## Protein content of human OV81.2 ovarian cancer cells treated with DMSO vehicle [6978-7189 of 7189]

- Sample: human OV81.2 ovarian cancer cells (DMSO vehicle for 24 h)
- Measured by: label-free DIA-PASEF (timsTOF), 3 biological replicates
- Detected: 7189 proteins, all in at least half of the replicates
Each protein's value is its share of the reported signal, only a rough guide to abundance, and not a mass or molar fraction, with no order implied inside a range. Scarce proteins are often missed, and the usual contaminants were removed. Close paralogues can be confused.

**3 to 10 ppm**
gene	description
ABL1	Tyrosine-protein kinase ABL1
ACOT1	Acyl-coenzyme A thioesterase 1
ACP6	Lysophosphatidic acid phosphatase type 6
ADGRG1	Adhesion G-protein coupled receptor G1
ADGRG2	Adhesion G-protein coupled receptor G2
AGPAT4	1-acyl-sn-glycerol-3-phosphate acyltransferase delta
ALG14	UDP-N-acetylglucosamine transferase subunit ALG14
ANK3	Ankyrin-3
ANKH	Mineralization regulator ANKH
APBB2	Amyloid beta precursor protein binding family B member 2
APH1A	Gamma-secretase subunit APH-1A
ARFRP1	ADP-ribosylation factor-related protein 1
ARHGAP39	Rho GTPase-activating protein 39
ASPHD2	Aspartate beta-hydroxylase domain-containing protein 2
ATF6	Cyclic AMP-dependent transcription factor ATF-6 alpha
ATP7B	Copper-transporting ATPase 2
BET1	BET1 homolog
BET1L	BET1-like protein
BMPR1A	Bone morphogenetic protein receptor type-1A
BRMS1	Breast cancer metastasis-suppressor 1
BRMS1L	Breast cancer metastasis-suppressor 1-like protein
BTBD2	BTB/POZ domain-containing protein 2
C3orf33	Protein C3orf33
CA13	Carbonic anhydrase 13
CCDC77	Coiled-coil domain-containing protein 77
CD99L2	CD99 antigen-like protein 2
CDC42EP1	Cdc42 effector protein 1
CDCA7L	Cell division cycle-associated 7-like protein
CERS1	Ceramide synthase 1
CHD6	Chromodomain-helicase-DNA-binding protein 6
CLN5	Bis(monoacylglycero)phosphate synthase CLN5
CPEB3	Cytoplasmic polyadenylation element-binding protein 3
CRADD	Death domain-containing protein CRADD
D2HGDH	D-2-hydroxyglutarate dehydrogenase, mitochondrial
DIS3L	DIS3-like exonuclease 1
DOCK11	Dedicator of cytokinesis protein 11
DOP1B	Protein DOP1B
DPP7	Dipeptidyl peptidase 2
DYNC2I1	Cytoplasmic dynein 2 intermediate chain 1
ELF2	ETS-related transcription factor Elf-2
EXT1	Exostosin-1
FBLIM1	Filamin-binding LIM protein 1
FLCN	Folliculin
FOSL2	Fos-related antigen 2
FSTL1	Follistatin-related protein 1
GM2A	Ganglioside GM2 activator
GPBP1	Vasculin
IFNGR1	Interferon gamma receptor 1
ING2	Inhibitor of growth protein 2
IQGAP2	Ras GTPase-activating-like protein IQGAP2
KAT6A	Histone acetyltransferase KAT6A
KIF18B	Kinesin-like protein KIF18B
LARP6	La-related protein 6
LDHD	Probable D-lactate dehydrogenase, mitochondrial
LMBRD2	G-protein coupled receptor-associated protein LMBRD2
LPCAT2	Lysophosphatidylcholine acyltransferase 2
LPL	Lipoprotein lipase
LRP6	Low-density lipoprotein receptor-related protein 6
MARVELD1	MARVEL domain-containing protein 1
MCM10	Protein MCM10 homolog
MCTP2	Multiple C2 and transmembrane domain-containing protein 2
MFSD9	Major facilitator superfamily domain-containing protein 9
MICU3	Calcium uptake protein 3, mitochondrial
MLX	Max-like protein X
MTMR10	Myotubularin-related protein 10
MTSS2	Protein MTSS 2
MUTYH	Adenine DNA glycosylase
MYLK	Myosin light chain kinase, smooth muscle
NACA2	Nascent polypeptide-associated complex subunit alpha-2
NAT14	Probable N-acetyltransferase 14
NDFIP1	NEDD4 family-interacting protein 1
NR1H2/NR1H3	Oxysterols receptor LXR-beta
PAQR4	Progestin and adipoQ receptor family member 4
PCGF2	Polycomb group RING finger protein 2
PCSK6	Proprotein convertase subtilisin/kexin type 6
PEX10	Peroxisome biogenesis factor 10
PEX11A	Peroxisomal membrane protein 11A
PGBD3	PiggyBac transposable element-derived protein 3
PHF20	PHD finger protein 20
PHLDA2	Pleckstrin homology-like domain family A member 2
PIBF1	Progesterone-induced-blocking factor 1
PIGN	GPI ethanolamine phosphate transferase 1
PIGX	GPI alpha-1,4-mannosyltransferase I, stabilizing subunit
PLCD3	1-phosphatidylinositol 4,5-bisphosphate phosphodiesterase delta-3
PLEKHA2	Pleckstrin homology domain-containing family A member 2
PLXND1	Plexin-D1
PPDPF	Pancreatic progenitor cell differentiation and proliferation factor
RFWD3	E3 ubiquitin-protein ligase RFWD3
RGPD5	RANBP2-like and GRIP domain-containing protein 5/6
RNF11	RING finger protein 11
RNF115	E3 ubiquitin-protein ligase RNF115
RPGR	X-linked retinitis pigmentosa GTPase regulator
RUSC1	AP-4 complex accessory subunit RUSC1
SDC4	Syndecan-4
SDE2	Splicing regulator SDE2
SECISBP2L	Selenocysteine insertion sequence-binding protein 2-like
SEMA4B	Semaphorin-4B
SERPINB7	Serpin B7
SERPINF1	Pigment epithelium-derived factor
SFXN2	Sideroflexin-2
SH3RF1	E3 ubiquitin-protein ligase SH3RF1
SLC39A11	Zinc transporter ZIP11
SUCO	SUN domain-containing ossification factor
SULT1A3/SULT1A4	Sulfotransferase 1A3
SUMF1	Formylglycine-generating enzyme
SUPT3H	Transcription initiation protein SPT3 homolog
SYN1	Synapsin-1
TAF5L	TAF5-like RNA polymerase II p300/CBP-associated factor-associated factor 65 kDa subunit 5L
TAFAZZIN	Tafazzin
TLK1	Serine/threonine-protein kinase tousled-like 1
TMEM183BP	Putative transmembrane protein 183BP
TNFAIP1	BTB/POZ domain-containing adapter for CUL3-mediated RhoA degradation protein 2
TNFAIP8	Tumor necrosis factor alpha-induced protein 8
TNFRSF1A	Tumor necrosis factor receptor superfamily member 1A
TPGS1	Tubulin polyglutamylase complex subunit 1
TSPAN14	Tetraspanin-14
TTC14	Tetratricopeptide repeat protein 14
UBA7	Ubiquitin-like modifier-activating enzyme 7
UBE3B	Ubiquitin-protein ligase E3B
USP46	Ubiquitin carboxyl-terminal hydrolase 46
USP53	Ubiquitin carboxyl-terminal hydrolase 53
VEZF1	Vascular endothelial zinc finger 1
ZNF117	Zinc finger protein 117
ZNF195	Zinc finger protein 195
ZNF646	Zinc finger protein 646

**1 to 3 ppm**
gene name	description
AMMECR1L	AMMECR1-like protein
ARHGEF39	Rho guanine nucleotide exchange factor 39
ARMCX4	Armadillo repeat-containing X-linked protein 4
ASTE1	Single-strand DNA endonuclease ASTE1
B3GNT5	Lactosylceramide 1,3-N-acetyl-beta-D-glucosaminyltransferase
BCORL1	BCL-6 corepressor-like protein 1
BTN3A3	Butyrophilin subfamily 3 member A3
C2CD2L	Phospholipid transfer protein C2CD2L
CAMK4	Calcium/calmodulin-dependent protein kinase type IV
CCDC18	Coiled-coil domain-containing protein 18
CCNC	Cyclin-C
CDS1	Phosphatidate cytidylyltransferase 1
CELSR1	Cadherin EGF LAG seven-pass G-type receptor 1
CEP128	Centrosomal protein of 128 kDa
CPNE7	Copine-7
CRELD1	Protein disulfide isomerase CRELD1
CSF1	Macrophage colony-stimulating factor 1
CUEDC2	CUE domain-containing protein 2
DCBLD2	Discoidin, CUB and LCCL domain-containing protein 2
DIP2A	Disco-interacting protein 2 homolog A
DOCK6	Dedicator of cytokinesis protein 6
DOK1	Docking protein 1
DUSP23	Dual specificity protein phosphatase 23
DVL3	Segment polarity protein dishevelled homolog DVL-3
FAM107B	Protein FAM107B
FBXO45	F-box/SPRY domain-containing protein 1
FGFR1	Fibroblast growth factor receptor 1
FGGY	FGGY carbohydrate kinase domain-containing protein
FURIN	Furin
FZD8	Frizzled-8
HOXB4	Homeobox protein Hox-B4
INPP5F	Phosphatidylinositide phosphatase SAC2
IPPK	Inositol-pentakisphosphate 2-kinase
ITPRIPL2	Inositol 1,4,5-trisphosphate receptor-interacting protein-like 2
KATNA1	Katanin p60 ATPase-containing subunit A1
KIRREL1	Kin of IRRE-like protein 1
LIMD2	LIM domain-containing protein 2
LRCH4	Leucine-rich repeat and calponin homology domain-containing protein 4
LRRC8B	Volume-regulated anion channel subunit LRRC8B
MAP3K5	Mitogen-activated protein kinase kinase kinase 5
MARF1	Meiosis regulator and mRNA stability factor 1
MTERF1	Transcription termination factor 1, mitochondrial
MTNAP1	Mitochondrial nucleoid-associated protein 1
MYO5B	Unconventional myosin-Vb
NAT8L	N-acetylaspartate synthetase
NR2C2	Nuclear receptor subfamily 2 group C member 2
NUDT6	Nucleoside diphosphate-linked moiety X motif 6
OAS1	2'-5'-oligoadenylate synthase 1
OPHN1	Oligophrenin-1
OSMR	Oncostatin-M-specific receptor subunit beta
OTUB2	Ubiquitin thioesterase OTUB2
PLA2G7	Platelet-activating factor acetylhydrolase
PLCL2	Inactive phospholipase C-like protein 2
PPP1R16A	Protein phosphatase 1 regulatory subunit 16A
PYCARD	Apoptosis-associated speck-like protein containing a CARD
RAB11FIP2	Rab11 family-interacting protein 2
RBM20	RNA-binding protein 20
RNFT1	E3 ubiquitin-protein ligase RNFT1
ROR2	Tyrosine-protein kinase transmembrane receptor ROR2
SARM1	NAD(+) hydrolase SARM1
SENP6	Sentrin-specific protease 6
SHROOM3	Protein Shroom3
SIKE1	Suppressor of IKBKE 1
SIPA1L3	Signal-induced proliferation-associated 1-like protein 3
SLC35D1	Nucleotide sugar transporter SLC35D1
SLC4A11	Solute carrier family 4 member 11
SMG7	Nonsense-mediated mRNA decay factor SMG7
SNX16	Sorting nexin-16
SRF	Serum response factor
SS18L1	Calcium-responsive transactivator
STX2	Syntaxin-2
SUFU	Suppressor of fused homolog
SYNJ1	Synaptojanin-1
TRIM6	Tripartite motif-containing protein 6
UQCC3	Ubiquinol-cytochrome-c reductase complex assembly factor 3
VPS54	Vacuolar protein sorting-associated protein 54
WLS	Protein wntless homolog
YAF2	YY1-associated factor 2
ZC3H3	Zinc finger CCCH domain-containing protein 3
ZEB1	Zinc finger E-box-binding homeobox 1
ZNF286A	Zinc finger protein 286A
ZNF319	Zinc finger protein 319
ZZZ3	ZZ-type zinc finger-containing protein 3

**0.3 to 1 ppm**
gene	description
GPRC5C	G-protein coupled receptor family C group 5 member C
KYNU	Kynureninase
NBEAL1	Neurobeachin-like protein 1
TRAPPC2L	Trafficking protein particle complex subunit 2-like protein